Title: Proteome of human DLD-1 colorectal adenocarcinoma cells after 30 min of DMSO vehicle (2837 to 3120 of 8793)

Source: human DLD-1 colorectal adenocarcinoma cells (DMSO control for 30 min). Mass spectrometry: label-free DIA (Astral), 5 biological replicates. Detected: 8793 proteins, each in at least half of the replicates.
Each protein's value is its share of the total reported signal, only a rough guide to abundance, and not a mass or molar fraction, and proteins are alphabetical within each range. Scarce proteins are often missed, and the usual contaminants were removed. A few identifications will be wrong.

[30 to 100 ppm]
gene,accession
AAGAB,Q6PD74
ADAM10,O14672
AFDN,P55196
AGL,P35573
AGO2,Q9UKV8
AKAP8,O43823
ALDH6A1,Q02252
ANKFY1,Q9P2R3
APOL2,Q9BQE5
ARG2,P78540
ARHGAP35,Q9NRY4
ARHGEF7,Q14155
ARIH1,Q9Y4X5
ARRB1,P49407
ASL,P04424
ATP6V1F,Q16864
BAG5,Q9UL15
BET1,O15155
BRD4,O60885
CAMK2D,Q13557
CARS2,Q9HA77
CASP7,P55210
CCDC12,Q8WUD4
CCDC86,Q9H6F5
CCS,O14618
CD58,P19256
CDC40,O60508
CDIPT,O14735
CEP78,Q5JTW2
CGN,Q9P2M7
CHID1,Q9BWS9
CLCC1,Q96S66
CLK1,P49759
CNOT7,Q9UIV1
COA7,Q96BR5
COMMD1,Q8N668
COMMD6,Q7Z4G1
COMMD8,Q9NX08
COPS7B,Q9H9Q2
CPSF1,Q10570
CRLF3,Q8IUI8
CRNKL1,Q9BZJ0
CTH,P32929
CTNNBIP1,Q9NSA3
CYB5R1,Q9UHQ9
DBT,P11182
DCAF7,P61962
DCAF8,Q5TAQ9
DCAKD,Q8WVC6
DCTN4,Q9UJW0
DDX10,Q13206
DHX29,Q7Z478
DIDO1,Q9BTC0
DIP2B,Q9P265
DNAAF10,Q96MX6
DNAJC10,Q8IXB1
DRG2,P55039
EIF2D,P41214
EMC10,Q5UCC4
ENAH,Q8N8S7
EPHA2,P29317
ERAP1,Q9NZ08
ERCC2,P18074
ERI1,Q8IV48
EXOSC8,Q96B26
FAHD1,Q6P587
FAS,P25445
FN3KRP,Q9HA64
GABPA,Q06546
GBF1,Q92538
GEMIN4,P57678
GGA2,Q9UJY4
GINS2,Q9Y248
GINS3,Q9BRX5
GINS4,Q9BRT9
GIT1,Q9Y2X7
GMPR2,Q9P2T1
GOLGA4,Q13439
GOSR2,O14653
GPN1,Q9HCN4
GPT2,Q8TD30
GRIPAP1,Q4V328
GSK3B,P49841
GTF2E1,P29083
GTF3C4,Q9UKN8
HLA-B,P01889
HNRNPCL1/HNRNPCL3/HNRNPCL4,O60812
HRAS,P01112
HTRA2,O43464
IMP3,Q9NV31
INIP,Q9NRY2
IRF2BP2,Q7Z5L9
KIF2A,O00139
LANCL2,Q9NS86
LARP4B,Q92615
LGALSL,Q3ZCW2
LIG3,P49916
LZTFL1,Q9NQ48
MAPKAPK2,P49137
METTL14,Q9HCE5
MFN2,O95140
MGME1,Q9BQP7
MIPEP,Q99797
MLF2,Q15773
MMUT,P22033
MNAT1,P51948
MORC3,Q14149
MPDU1,O75352
MRPL38,Q96DV4
MRPL41,Q8IXM3
MRPS10,P82664
MRPS14,O60783
MRPS15,P82914
MRRF,Q96E11
MSMO1,Q15800
MT-ND5,P03915
NAA16,Q6N069
NDUFB3,O43676
NDUFB8,O95169
NEDD4,P46934
NELFB,Q8WX92
NFS1,Q9Y697
NFYB,P25208
NKRF,O15226
NOSIP,Q9Y314
NRDC,O43847
NSRP1,Q9H0G5
NT5E,P21589
NUP107,P57740
NUP85,Q9BW27
OSBPL3,Q9H4L5
OSBPL9,Q96SU4
PAF1,Q8N7H5
PALS1,Q8N3R9
PANK4,Q9NVE7
PCCA,P05165
PCM1,Q15154
PDF,Q9HBH1
PDP1,Q9P0J1
PEX19,P40855
PIR,O00625
PNPLA6,Q8IY17
POLR1A,O95602
POLR2J,P52435
POP7,O75817
PPM1A,P35813
PPP4R1,Q8TF05
PRIM1,P49642
PRORP,O15091
PROSER2,Q86WR7
PRPF38A,Q8NAV1
PRTFDC1,Q9NRG1
PTDSS1,P48651
PWP1,Q13610
RANGRF,Q9HD47
RARS2,Q5T160
RBBP5,Q15291
RBM12B,Q8IXT5
RBM26,Q5T8P6
RBMXL1,Q96E39
RCL1,Q9Y2P8
REEP4,Q9H6H4
RELCH,Q9P260
REPS1,Q96D71
RETREG3,Q86VR2
RIPK1,Q13546
RNASEH2A,O75792
RNASEH2B,Q5TBB1
ROCK1,Q13464
RPS19BP1,Q86WX3
RPUSD2,Q8IZ73
SAP30BP,Q9UHR5
SDAD1,Q9NVU7
SDCBP,O00560
SDHAF4,Q5VUM1
SEC11C,Q9BY50
SERINC1,Q9NRX5
SIN3A,Q96ST3
SLC1A4,P43007
SLC39A10,Q9ULF5
SLC44A2,Q8IWA5
SMARCB1,Q12824
SNAP29,O95721
SNF8,Q96H20
SPATA20,Q8TB22
SPG7,Q9UQ90
SQLE,Q14534
SRA1,Q9HD15
STK38,Q15208
TAGLN,Q01995
TAX1BP1,Q86VP1
TBCC,Q15814
TBCD,Q9BTW9
THOC1,Q96FV9
THOC6,Q86W42
TIMELESS,Q9UNS1
TIMM17A,Q99595
TMEM192,Q8IY95
TMEM201,Q5SNT2
TMTC3,Q6ZXV5
TRIP12,Q14669
TRMT1,Q9NXH9
TRMT11,Q7Z4G4
TSTD1,Q8NFU3
TTC5,Q8N0Z6
TUBGCP2,Q9BSJ2
TXLNG,Q9NUQ3
UAP1,Q16222
UBQLN2,Q9UHD9
UFSP2,Q9NUQ7
UGT8,Q16880
UNC93B1,Q9H1C4
UTP11,Q9Y3A2
VAMP7,P51809
VPS25,Q9BRG1
WAPL,Q7Z5K2
WASHC4,Q2M389
WDR26,Q9H7D7
WDR55,Q9H6Y2
WRNIP1,Q96S55
XPO6,Q96QU8
YIPF4,Q9BSR8
ZC3H4,Q9UPT8
ZMYM4,Q5VZL5
ZNF638,Q14966
ZW10,O43264

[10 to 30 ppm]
gene,accession
ANAPC7,Q9UJX3
ANKRD54,Q6NXT1
ANLN,Q9NQW6
APPL1,Q9UKG1
ASF1B,Q9NVP2
ASPSCR1,Q9BZE9
ATL2,Q8NHH9
ATP6V1D,Q9Y5K8
BRD2,P25440
CCNB1,P14635
CDC73,Q6P1J9
CDS2,O95674
CERS6,Q6ZMG9
CFAP20,Q9Y6A4
CTDSPL2,Q05D32
EMC3,Q9P0I2
ERBIN,Q96RT1
FAM91A1,Q658Y4
FASTKD5,Q7L8L6
GCA,P28676
GOLM2,Q6P4E1
GPALPP1,Q8IXQ4
GSK3A,P49840
HMG20A,Q9NP66
ISOC2,Q96AB3
IVNS1ABP,Q9Y6Y0
IWS1,Q96ST2
LIMS1,P48059
LTN1,O94822
MAVS,Q7Z434
MPC1,Q9Y5U8
MRPL9,Q9BYD2
NBN,O60934
NDUFB6,O95139
NDUFV3,P56181
PAIP2,Q9BPZ3
PIP4P1,Q86T03
PKN2,Q16513
PLCB3,Q01970
PPP4R2,Q9NY27
PTMS,P20962
RABGGTB,P53611
RABL6,Q3YEC7
RAP1GAP2,Q684P5
RCOR1,Q9UKL0
RIF1,Q5UIP0
SETD3,Q86TU7
SFXN4,Q6P4A7
SH2D4A,Q9H788
SPC24,Q8NBT2
SS18,Q15532
TFE3,P19532
TMEM30A,Q9NV96
TRMT61A,Q96FX7
UBE2R2,Q712K3
UBXN4,Q92575
VPS35L,Q7Z3J2
XRCC1,P18887